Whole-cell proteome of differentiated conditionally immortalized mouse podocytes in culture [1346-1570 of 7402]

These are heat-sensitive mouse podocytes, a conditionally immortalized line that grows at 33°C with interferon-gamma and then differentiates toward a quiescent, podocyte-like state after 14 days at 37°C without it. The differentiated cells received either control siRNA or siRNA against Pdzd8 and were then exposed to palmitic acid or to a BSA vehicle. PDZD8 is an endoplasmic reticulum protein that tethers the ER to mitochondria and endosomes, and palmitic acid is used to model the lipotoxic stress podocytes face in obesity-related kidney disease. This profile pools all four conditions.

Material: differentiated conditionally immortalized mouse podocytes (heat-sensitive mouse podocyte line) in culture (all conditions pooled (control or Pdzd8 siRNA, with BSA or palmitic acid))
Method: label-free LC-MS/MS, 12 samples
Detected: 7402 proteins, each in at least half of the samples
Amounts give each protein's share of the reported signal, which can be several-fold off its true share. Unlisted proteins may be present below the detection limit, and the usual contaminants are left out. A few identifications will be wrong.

{"rank": 1346, "gene": "Snx5", "name": "Sorting nexin-5", "share (ppm)": 98}
{"rank": 1347, "gene": "Snap47", "name": "Synaptosomal-associated protein 47", "share (ppm)": 98}
{"rank": 1348, "gene": "Nup153", "name": "Nuclear pore complex protein Nup153", "share (ppm)": 98}
{"rank": 1349, "gene": "Gbf1", "name": "Golgi-specific brefeldin A-resistance guanine nucleotide exchange factor 1", "share (ppm)": 97}
{"rank": 1350, "gene": "Apaf1", "name": "Apoptotic protease-activating factor 1", "share (ppm)": 97}
{"rank": 1351, "gene": "Gna11", "name": "Guanine nucleotide-binding protein subunit alpha-11", "share (ppm)": 97}
{"rank": 1352, "gene": "Ppp5c", "name": "Serine/threonine-protein phosphatase 5", "share (ppm)": 97}
{"rank": 1353, "gene": "Ppp1r7", "name": "Protein phosphatase 1 regulatory subunit 7", "share (ppm)": 97}
{"rank": 1354, "gene": "Itm2b", "name": "Integral membrane protein 2B", "share (ppm)": 97}
{"rank": 1355, "gene": "Os9", "name": "Protein OS-9", "share (ppm)": 97}
{"rank": 1356, "gene": "Lancl1", "name": "Glutathione S-transferase LANCL1", "share (ppm)": 96}
{"rank": 1357, "gene": "Hdgfl3", "name": "Hepatoma-derived growth factor-related protein 3", "share (ppm)": 96}
{"rank": 1358, "gene": "Clasp1", "name": "CLIP-associating protein 1", "share (ppm)": 96}
{"rank": 1359, "gene": "Ndufv1", "name": "NADH dehydrogenase [ubiquinone] flavoprotein 1, mitochondrial", "share (ppm)": 96}
{"rank": 1360, "gene": "Lgmn", "name": "Legumain", "share (ppm)": 96}
{"rank": 1361, "gene": "Esyt2", "name": "Extended synaptotagmin-2", "share (ppm)": 96}
{"rank": 1362, "gene": "Arhgef17", "name": "Rho guanine nucleotide exchange factor 17", "share (ppm)": 96}
{"rank": 1363, "gene": "Cope", "name": "Coatomer subunit epsilon", "share (ppm)": 96}
{"rank": 1364, "gene": "Kank2", "name": "KN motif and ankyrin repeat domain-containing protein 2", "share (ppm)": 96}
{"rank": 1365, "gene": "Smarca5", "name": "SWI/SNF-related matrix-associated actin-dependent regulator of chromatin subfamily A member 5", "share (ppm)": 96}
{"rank": 1366, "gene": "Actl6a", "name": "Actin-like protein 6A", "share (ppm)": 96}
{"rank": 1367, "gene": "Plaa", "name": "Phospholipase A-2-activating protein", "share (ppm)": 96}
{"rank": 1368, "gene": "Gfm1", "name": "Elongation factor G, mitochondrial", "share (ppm)": 96}
{"rank": 1369, "gene": "Fh", "name": "Fumarate hydratase, mitochondrial", "share (ppm)": 96}
{"rank": 1370, "gene": "Rac1", "name": "Ras-related C3 botulinum toxin substrate 1", "share (ppm)": 96}
{"rank": 1371, "gene": "Stmn1", "name": "Stathmin", "share (ppm)": 95}
{"rank": 1372, "gene": "Nsun2", "name": "RNA cytosine C(5)-methyltransferase NSUN2", "share (ppm)": 95}
{"rank": 1373, "gene": "Rps15a", "name": "Small ribosomal subunit protein uS8", "share (ppm)": 95}
{"rank": 1374, "gene": "Pnpla6", "name": "Patatin-like phospholipase domain-containing protein 6", "share (ppm)": 95}
{"rank": 1375, "gene": "Hadh", "name": "Hydroxyacyl-coenzyme A dehydrogenase, mitochondrial", "share (ppm)": 95}
{"rank": 1376, "gene": "Hnrnph2", "name": "Heterogeneous nuclear ribonucleoprotein H2", "share (ppm)": 95}
{"rank": 1377, "gene": "Ppm1a", "name": "Protein phosphatase 1A", "share (ppm)": 94}
{"rank": 1378, "gene": "Mob4", "name": "MOB-like protein phocein", "share (ppm)": 94}
{"rank": 1379, "gene": "Sulf2", "name": "Extracellular sulfatase Sulf-2", "share (ppm)": 94}
{"rank": 1380, "gene": "Notch2", "name": "Neurogenic locus notch homolog protein 2", "share (ppm)": 94}
{"rank": 1381, "gene": "Peak1", "name": "Inactive tyrosine-protein kinase PEAK1", "share (ppm)": 94}
{"rank": 1382, "gene": "Rcc2", "name": "Protein RCC2", "share (ppm)": 94}
{"rank": 1383, "gene": "Pik3cb", "name": "Phosphatidylinositol 4,5-bisphosphate 3-kinase catalytic subunit beta isoform", "share (ppm)": 94}
{"rank": 1384, "gene": "Pabpc4", "name": "Polyadenylate-binding protein", "share (ppm)": 94}
{"rank": 1385, "gene": "Grpel1", "name": "GrpE protein homolog 1, mitochondrial", "share (ppm)": 94}
{"rank": 1386, "gene": "Cbr3", "name": "Carbonyl reductase [NADPH] 3", "share (ppm)": 94}
{"rank": 1387, "gene": "Ythdf3", "name": "YTH domain-containing family protein 3", "share (ppm)": 94}
{"rank": 1388, "gene": "Bag3", "name": "BAG family molecular chaperone regulator 3", "share (ppm)": 94}
{"rank": 1389, "gene": "Mon2", "name": "Protein MON2 homolog", "share (ppm)": 94}
{"rank": 1390, "gene": "Ethe1", "name": "Persulfide dioxygenase ETHE1, mitochondrial", "share (ppm)": 93}
{"rank": 1391, "gene": "Inmt", "name": "Indolethylamine N-methyltransferase", "share (ppm)": 93}
{"rank": 1392, "gene": "Atad1", "name": "Outer mitochondrial transmembrane helix translocase", "share (ppm)": 93}
{"rank": 1393, "gene": "Ap3d1", "name": "AP-3 complex subunit delta-1", "share (ppm)": 93}
{"rank": 1394, "gene": "Atg7", "name": "Ubiquitin-like modifier-activating enzyme ATG7", "share (ppm)": 93}
{"rank": 1395, "gene": "Polr2b", "name": "DNA-directed RNA polymerase II subunit RPB2", "share (ppm)": 93}
{"rank": 1396, "gene": "Rbm25", "name": "RNA-binding protein 25", "share (ppm)": 93}
{"rank": 1397, "gene": "Sh3glb1", "name": "Endophilin-B1", "share (ppm)": 93}
{"rank": 1398, "gene": "Tor1aip2", "name": "Torsin-1A-interacting protein 2", "share (ppm)": 93}
{"rank": 1399, "gene": "Nop58", "name": "Nucleolar protein 58", "share (ppm)": 92}
{"rank": 1400, "gene": "Scrib", "name": "Protein scribble homolog", "share (ppm)": 92}
{"rank": 1401, "gene": "Rps11", "name": "Small ribosomal subunit protein uS17", "share (ppm)": 92}
{"rank": 1402, "gene": "Fxr2", "name": "RNA-binding protein FXR2", "share (ppm)": 92}
{"rank": 1403, "gene": "Rabgap1", "name": "Rab GTPase-activating protein 1", "share (ppm)": 92}
{"rank": 1404, "gene": "Erbin", "name": "Erbin", "share (ppm)": 92}
{"rank": 1405, "gene": "Blmh", "name": "Bleomycin hydrolase", "share (ppm)": 92}
{"rank": 1406, "gene": "Ppp1r9b", "name": "Neurabin-2", "share (ppm)": 92}
{"rank": 1407, "gene": "Pkd2", "name": "Polycystin-2", "share (ppm)": 92}
{"rank": 1408, "gene": "Gpx4", "name": "Phospholipid hydroperoxide glutathione peroxidase GPX4", "share (ppm)": 92}
{"rank": 1409, "gene": "Bzw2", "name": "eIF5-mimic protein 1", "share (ppm)": 92}
{"rank": 1410, "gene": "Vps11", "name": "Vacuolar protein sorting-associated protein 11 homolog", "share (ppm)": 92}
{"rank": 1411, "gene": "Cdc16", "name": "Cell division cycle protein 16 homolog", "share (ppm)": 92}
{"rank": 1412, "gene": "Usp24", "name": "Ubiquitin carboxyl-terminal hydrolase 24", "share (ppm)": 92}
{"rank": 1413, "gene": "Ak2", "name": "Adenylate kinase 2, mitochondrial", "share (ppm)": 92}
{"rank": 1414, "gene": "Gbe1", "name": "1,4-alpha-glucan-branching enzyme", "share (ppm)": 92}
{"rank": 1415, "gene": "Osbpl9", "name": "Oxysterol-binding protein-related protein 9", "share (ppm)": 91}
{"rank": 1416, "gene": "Ogt", "name": "UDP-N-acetylglucosamine--peptide N-acetylglucosaminyltransferase 110 kDa subunit", "share (ppm)": 91}
{"rank": 1417, "gene": "Ptprk", "name": "Receptor-type tyrosine-protein phosphatase kappa", "share (ppm)": 91}
{"rank": 1418, "gene": "Sgta", "name": "Small glutamine-rich tetratricopeptide repeat-containing protein alpha", "share (ppm)": 91}
{"rank": 1419, "gene": "Chmp4b", "name": "Charged multivesicular body protein 4b", "share (ppm)": 91}
{"rank": 1420, "gene": "Mcfd2", "name": "Multiple coagulation factor deficiency protein 2 homolog", "share (ppm)": 91}
{"rank": 1421, "gene": "Psmd5", "name": "26S proteasome non-ATPase regulatory subunit 5", "share (ppm)": 91}
{"rank": 1422, "gene": "Xrcc5", "name": "X-ray repair cross-complementing protein 5", "share (ppm)": 91}
{"rank": 1423, "gene": "Wbp2", "name": "WW domain-binding protein 2", "share (ppm)": 91}
{"rank": 1424, "gene": "Ube4b", "name": "Ubiquitin conjugation factor E4 B", "share (ppm)": 91}
{"rank": 1425, "gene": "Hacd3", "name": "Very-long-chain (3R)-3-hydroxyacyl-CoA dehydratase 3", "share (ppm)": 91}
{"rank": 1426, "gene": "Trip11", "name": "Thyroid hormone receptor interactor 11", "share (ppm)": 90}
{"rank": 1427, "gene": "P2rx4", "name": "P2X purinoceptor 4", "share (ppm)": 90}
{"rank": 1428, "gene": "Cbx1", "name": "Chromobox protein homolog 1", "share (ppm)": 90}
{"rank": 1429, "gene": "Mttp", "name": "Microsomal triglyceride transfer protein large subunit", "share (ppm)": 90}
{"rank": 1430, "gene": "Spcs3", "name": "Signal peptidase complex subunit 3", "share (ppm)": 90}
{"rank": 1431, "gene": "Arhgef1", "name": "Rho guanine nucleotide exchange factor 1", "share (ppm)": 90}
{"rank": 1432, "gene": "Memo1", "name": "Protein MEMO1", "share (ppm)": 90}
{"rank": 1433, "gene": "Map6", "name": "Microtubule-associated protein 6", "share (ppm)": 90}
{"rank": 1434, "gene": "Ankrd44", "name": "Serine/threonine-protein phosphatase 6 regulatory ankyrin repeat subunit B", "share (ppm)": 90}
{"rank": 1435, "gene": "Cstf3", "name": "Cleavage stimulation factor subunit 3", "share (ppm)": 90}
{"rank": 1436, "gene": "Inppl1", "name": "Phosphatidylinositol 3,4,5-trisphosphate 5-phosphatase 2", "share (ppm)": 90}
{"rank": 1437, "gene": "Arhgef16", "name": "Rho guanine nucleotide exchange factor 16", "share (ppm)": 90}
{"rank": 1438, "gene": "Sqor", "name": "Sulfide:quinone oxidoreductase, mitochondrial", "share (ppm)": 89}
{"rank": 1439, "gene": "Slc7a5", "name": "Large neutral amino acids transporter small subunit 1", "share (ppm)": 89}
{"rank": 1440, "gene": "Washc2", "name": "WASH complex subunit 2", "share (ppm)": 89}
{"rank": 1441, "gene": "Hook3", "name": "Protein Hook homolog 3", "share (ppm)": 89}
{"rank": 1442, "gene": "Msrb3", "name": "Methionine-R-sulfoxide reductase B3, mitochondrial", "share (ppm)": 89}
{"rank": 1443, "gene": "Ptk2", "name": "Focal adhesion kinase 1", "share (ppm)": 89}
{"rank": 1444, "gene": "Abcc1", "name": "Multidrug resistance-associated protein 1", "share (ppm)": 89}
{"rank": 1445, "gene": "Ppp6r3", "name": "Serine/threonine-protein phosphatase 6 regulatory subunit 3", "share (ppm)": 89}
{"rank": 1446, "gene": "Son", "name": "Protein SON", "share (ppm)": 89}
{"rank": 1447, "gene": "Ica1", "name": "Islet cell autoantigen 1", "share (ppm)": 89}
{"rank": 1448, "gene": "Dctn4", "name": "Dynactin subunit 4", "share (ppm)": 89}
{"rank": 1449, "gene": "Puf60", "name": "Poly(U)-binding-splicing factor PUF60", "share (ppm)": 88}
{"rank": 1450, "gene": "Nbea", "name": "Neurobeachin", "share (ppm)": 88}
{"rank": 1451, "gene": "Thrap3", "name": "Thyroid hormone receptor-associated protein 3", "share (ppm)": 88}
{"rank": 1452, "gene": "Tmx1", "name": "Thioredoxin-related transmembrane protein 1", "share (ppm)": 88}
{"rank": 1453, "gene": "Skic3", "name": "Superkiller complex protein 3", "share (ppm)": 88}
{"rank": 1454, "gene": "Wwc2", "name": "Protein WWC2", "share (ppm)": 88}
{"rank": 1455, "gene": "Nos1ap", "name": "Carboxyl-terminal PDZ ligand of neuronal nitric oxide synthase protein", "share (ppm)": 88}
{"rank": 1456, "gene": "Otud4", "name": "OTU domain-containing protein 4", "share (ppm)": 88}
{"rank": 1457, "gene": "Arpc1a", "name": "Actin-related protein 2/3 complex subunit 1A", "share (ppm)": 88}
{"rank": 1458, "gene": "Dhx36", "name": "ATP-dependent DNA/RNA helicase DHX36", "share (ppm)": 88}
{"rank": 1459, "gene": "Mlkl", "name": "Mixed lineage kinase domain-like protein", "share (ppm)": 88}
{"rank": 1460, "gene": "Rbm12", "name": "RNA-binding protein 12", "share (ppm)": 88}
{"rank": 1461, "gene": "Gbp9", "name": "Guanylate-binding protein 9", "share (ppm)": 88}
{"rank": 1462, "gene": "Eloc", "name": "Elongin-C", "share (ppm)": 87}
{"rank": 1463, "gene": "Rpl3", "name": "Large ribosomal subunit protein uL3", "share (ppm)": 87}
{"rank": 1464, "gene": "Uprt", "name": "Uracil phosphoribosyltransferase homolog", "share (ppm)": 87}
{"rank": 1465, "gene": "Rcc1", "name": "Regulator of chromosome condensation", "share (ppm)": 87}
{"rank": 1466, "gene": "Nolc1", "name": "Nucleolar and coiled-body phosphoprotein 1", "share (ppm)": 87}
{"rank": 1467, "gene": "Sec23b", "name": "Protein transport protein Sec23B", "share (ppm)": 87}
{"rank": 1468, "gene": "Ndufs4", "name": "NADH dehydrogenase [ubiquinone] iron-sulfur protein 4, mitochondrial", "share (ppm)": 87}
{"rank": 1469, "gene": "Rigi", "name": "Antiviral innate immune response receptor RIG-I", "share (ppm)": 87}
{"rank": 1470, "gene": "Hnrnpdl", "name": "Heterogeneous nuclear ribonucleoprotein D-like", "share (ppm)": 87}
{"rank": 1471, "gene": "Tnpo2", "name": "Transportin-2", "share (ppm)": 87}
{"rank": 1472, "gene": "Man2a1", "name": "Alpha-mannosidase 2", "share (ppm)": 87}
{"rank": 1473, "gene": "Unc45a", "name": "Protein unc-45 homolog A", "share (ppm)": 87}
{"rank": 1474, "gene": "Anxa8", "name": "Annexin A8", "share (ppm)": 87}
{"rank": 1475, "gene": "Adam10", "name": "Disintegrin and metalloproteinase domain-containing protein 10", "share (ppm)": 87}
{"rank": 1476, "gene": "Eif3m", "name": "Eukaryotic translation initiation factor 3 subunit M", "share (ppm)": 87}
{"rank": 1477, "gene": "Tfrc", "name": "Transferrin receptor protein 1", "share (ppm)": 87}
{"rank": 1478, "gene": "Mat2b", "name": "Methionine adenosyltransferase 2 subunit beta", "share (ppm)": 87}
{"rank": 1479, "gene": "Exoc3", "name": "Exocyst complex component 3", "share (ppm)": 87}
{"rank": 1480, "gene": "Lemd2", "name": "LEM domain-containing protein 2", "share (ppm)": 87}
{"rank": 1481, "gene": "Ltbp3", "name": "Latent-transforming growth factor beta-binding protein 3", "share (ppm)": 86}
{"rank": 1482, "gene": "Arsa", "name": "Arylsulfatase A", "share (ppm)": 86}
{"rank": 1483, "gene": "Prmt5", "name": "Protein arginine N-methyltransferase 5", "share (ppm)": 86}
{"rank": 1484, "gene": "Unc119b", "name": "Protein unc-119 homolog B", "share (ppm)": 86}
{"rank": 1485, "gene": "Washc5", "name": "WASH complex subunit 5", "share (ppm)": 86}
{"rank": 1486, "gene": "Znf326", "name": "DBIRD complex subunit ZNF326", "share (ppm)": 86}
{"rank": 1487, "gene": "Asph", "name": "Aspartyl/asparaginyl beta-hydroxylase", "share (ppm)": 86}
{"rank": 1488, "gene": "Rps4x", "name": "Small ribosomal subunit protein eS4", "share (ppm)": 86}
{"rank": 1489, "gene": "Nufip2", "name": "FMR1-interacting protein NUFIP2", "share (ppm)": 86}
{"rank": 1490, "gene": "Slc12a7", "name": "Solute carrier family 12 member 7", "share (ppm)": 86}
{"rank": 1491, "gene": "Hmgb3", "name": "High mobility group protein B3", "share (ppm)": 86}
{"rank": 1492, "gene": "Ccdc124", "name": "Coiled-coil domain-containing protein 124", "share (ppm)": 86}
{"rank": 1493, "gene": "Pmpca", "name": "Mitochondrial-processing peptidase subunit alpha", "share (ppm)": 86}
{"rank": 1494, "gene": "Mcc", "name": "Mutated in colorectal cancers", "share (ppm)": 85}
{"rank": 1495, "gene": "Acot9", "name": "Acyl-coenzyme A thioesterase 9, mitochondrial", "share (ppm)": 85}
{"rank": 1496, "gene": "Atp2b1", "name": "Plasma membrane calcium-transporting ATPase 1", "share (ppm)": 85}
{"rank": 1497, "gene": "Chordc1", "name": "Cysteine and histidine-rich domain-containing protein 1", "share (ppm)": 85}
{"rank": 1498, "gene": "Exoc2", "name": "Exocyst complex component 2", "share (ppm)": 85}
{"rank": 1499, "gene": "Slc25a11", "name": "Mitochondrial 2-oxoglutarate/malate carrier protein", "share (ppm)": 85}
{"rank": 1500, "gene": "Usp8", "name": "Ubiquitin carboxyl-terminal hydrolase 8", "share (ppm)": 85}
{"rank": 1501, "gene": "Abi1", "name": "Abl interactor 1", "share (ppm)": 85}
{"rank": 1502, "gene": "Fuca1", "name": "Tissue alpha-L-fucosidase", "share (ppm)": 84}
{"rank": 1503, "gene": "Ankfy1", "name": "Rabankyrin-5", "share (ppm)": 84}
{"rank": 1504, "gene": "Naa25", "name": "N-alpha-acetyltransferase 25, NatB auxiliary subunit", "share (ppm)": 84}
{"rank": 1505, "gene": "Hyi", "name": "Putative hydroxypyruvate isomerase", "share (ppm)": 84}
{"rank": 1506, "gene": "Stx4", "name": "Syntaxin-4", "share (ppm)": 84}
{"rank": 1507, "gene": "Yap1", "name": "Transcriptional coactivator YAP1", "share (ppm)": 84}
{"rank": 1508, "gene": "Agfg1", "name": "Arf-GAP domain and FG repeat-containing protein 1", "share (ppm)": 84}
{"rank": 1509, "gene": "Prcp", "name": "Lysosomal Pro-X carboxypeptidase", "share (ppm)": 84}
{"rank": 1510, "gene": "Pnp", "name": "Purine nucleoside phosphorylase", "share (ppm)": 84}
{"rank": 1511, "gene": "Nup133", "name": "Nuclear pore complex protein Nup133", "share (ppm)": 84}
{"rank": 1512, "gene": "Mapk3", "name": "Mitogen-activated protein kinase 3", "share (ppm)": 83}
{"rank": 1513, "gene": "Pros1", "name": "Vitamin K-dependent protein S", "share (ppm)": 83}
{"rank": 1514, "gene": "Rab18", "name": "Ras-related protein Rab-18", "share (ppm)": 83}
{"rank": 1515, "gene": "Cers2", "name": "Ceramide synthase 2", "share (ppm)": 83}
{"rank": 1516, "gene": "Actbl2", "name": "Beta-actin-like protein 2", "share (ppm)": 83}
{"rank": 1517, "gene": "Lrba", "name": "Lipopolysaccharide-responsive and beige-like anchor protein", "share (ppm)": 83}
{"rank": 1518, "gene": "Crip2", "name": "Cysteine-rich protein 2", "share (ppm)": 83}
{"rank": 1519, "gene": "Abhd12", "name": "Lysophosphatidylserine lipase ABHD12", "share (ppm)": 83}
{"rank": 1520, "gene": "Hspa13", "name": "Heat shock 70 kDa protein 13", "share (ppm)": 83}
{"rank": 1521, "gene": "Rnaset2a", "name": "Ribonuclease T2-A", "share (ppm)": 83}
{"rank": 1522, "gene": "Golga5", "name": "Golgin subfamily A member 5", "share (ppm)": 83}
{"rank": 1523, "gene": "Dpm1", "name": "Dolichol-phosphate mannosyltransferase subunit 1", "share (ppm)": 83}
{"rank": 1524, "gene": "Osgep", "name": "tRNA N6-adenosine threonylcarbamoyltransferase", "share (ppm)": 83}
{"rank": 1525, "gene": "Hars1", "name": "Histidine--tRNA ligase, cytoplasmic", "share (ppm)": 83}
{"rank": 1526, "gene": "Rpl12", "name": "Large ribosomal subunit protein uL11", "share (ppm)": 82}
{"rank": 1527, "gene": "Itsn2", "name": "Intersectin-2", "share (ppm)": 82}
{"rank": 1528, "gene": "Vps16", "name": "Vacuolar protein sorting-associated protein 16 homolog", "share (ppm)": 82}
{"rank": 1529, "gene": "Fmn1", "name": "Formin-1", "share (ppm)": 82}
{"rank": 1530, "gene": "Ankrd13a", "name": "Ankyrin repeat domain-containing protein 13A", "share (ppm)": 82}
{"rank": 1531, "gene": "Fmnl3", "name": "Formin-like protein 3", "share (ppm)": 82}
{"rank": 1532, "gene": "Psip1", "name": "PC4 and SFRS1-interacting protein", "share (ppm)": 82}
{"rank": 1533, "gene": "Ptgr2", "name": "Prostaglandin reductase 2", "share (ppm)": 82}
{"rank": 1534, "gene": "Mccc1", "name": "Methylcrotonoyl-CoA carboxylase subunit alpha, mitochondrial", "share (ppm)": 82}
{"rank": 1535, "gene": "Psmb8", "name": "Proteasome subunit beta type-8", "share (ppm)": 82}
{"rank": 1536, "gene": "Naxd", "name": "ATP-dependent (S)-NAD(P)H-hydrate dehydratase", "share (ppm)": 82}
{"rank": 1537, "gene": "Tgfbr2", "name": "TGF-beta receptor type-2", "share (ppm)": 82}
{"rank": 1538, "gene": "Pccb", "name": "Propionyl-CoA carboxylase beta chain, mitochondrial", "share (ppm)": 81}
{"rank": 1539, "gene": "Pip5k1a", "name": "Phosphatidylinositol 4-phosphate 5-kinase type-1 alpha", "share (ppm)": 81}
{"rank": 1540, "gene": "Gak", "name": "Cyclin-G-associated kinase", "share (ppm)": 81}
{"rank": 1541, "gene": "Sf1", "name": "Splicing factor 1", "share (ppm)": 81}
{"rank": 1542, "gene": "Poldip2", "name": "Polymerase delta-interacting protein 2", "share (ppm)": 81}
{"rank": 1543, "gene": "Blvra", "name": "Biliverdin reductase A", "share (ppm)": 81}
{"rank": 1544, "gene": "Itga6", "name": "Integrin alpha-6", "share (ppm)": 81}
{"rank": 1545, "gene": "Htra2", "name": "Serine protease HTRA2, mitochondrial", "share (ppm)": 81}
{"rank": 1546, "gene": "Stk3", "name": "Serine/threonine-protein kinase 3", "share (ppm)": 81}
{"rank": 1547, "gene": "Prkag1", "name": "5'-AMP-activated protein kinase subunit gamma-1", "share (ppm)": 80}
{"rank": 1548, "gene": "Fdps", "name": "Farnesyl pyrophosphate synthase", "share (ppm)": 80}
{"rank": 1549, "gene": "Csnk2a2", "name": "Casein kinase II subunit alpha'", "share (ppm)": 80}
{"rank": 1550, "gene": "Ipo7", "name": "Importin-7", "share (ppm)": 80}
{"rank": 1551, "gene": "Ncbp1", "name": "Nuclear cap-binding protein subunit 1", "share (ppm)": 80}
{"rank": 1552, "gene": "Pin1", "name": "Peptidyl-prolyl cis-trans isomerase NIMA-interacting 1", "share (ppm)": 80}
{"rank": 1553, "gene": "Nfkb1", "name": "Nuclear factor NF-kappa-B p105 subunit", "share (ppm)": 80}
{"rank": 1554, "gene": "Spr", "name": "Sepiapterin reductase", "share (ppm)": 80}
{"rank": 1555, "gene": "Tdrp", "name": "Testis development-related protein", "share (ppm)": 80}
{"rank": 1556, "gene": "Inf2", "name": "Inverted formin-2", "share (ppm)": 80}
{"rank": 1557, "gene": "Xpo7", "name": "Exportin-7", "share (ppm)": 80}
{"rank": 1558, "gene": "Hip1", "name": "Huntingtin-interacting protein 1", "share (ppm)": 79}
{"rank": 1559, "gene": "Nup160", "name": "Nuclear pore complex protein Nup160", "share (ppm)": 79}
{"rank": 1560, "gene": "Itpr1", "name": "Inositol 1,4,5-trisphosphate-gated calcium channel ITPR1", "share (ppm)": 79}
{"rank": 1561, "gene": "Spag9", "name": "C-Jun-amino-terminal kinase-interacting protein 4", "share (ppm)": 79}
{"rank": 1562, "gene": "Nfkb2", "name": "Nuclear factor NF-kappa-B p100 subunit", "share (ppm)": 79}
{"rank": 1563, "gene": "Klhdc7a", "name": "Kelch domain-containing protein 7A", "share (ppm)": 79}
{"rank": 1564, "gene": "Adnp", "name": "Activity-dependent neuroprotector homeobox protein", "share (ppm)": 79}
{"rank": 1565, "gene": "Atl3", "name": "Atlastin-3", "share (ppm)": 79}
{"rank": 1566, "gene": "Tbc1d15", "name": "TBC1 domain family member 15", "share (ppm)": 79}
{"rank": 1567, "gene": "Exoc1", "name": "Exocyst complex component 1", "share (ppm)": 79}
{"rank": 1568, "gene": "Ctbp1", "name": "C-terminal-binding protein 1", "share (ppm)": 79}
{"rank": 1569, "gene": "Arhgef40", "name": "Rho guanine nucleotide exchange factor 40", "share (ppm)": 79}
{"rank": 1570, "gene": "Snw1", "name": "SNW domain-containing protein 1", "share (ppm)": 79}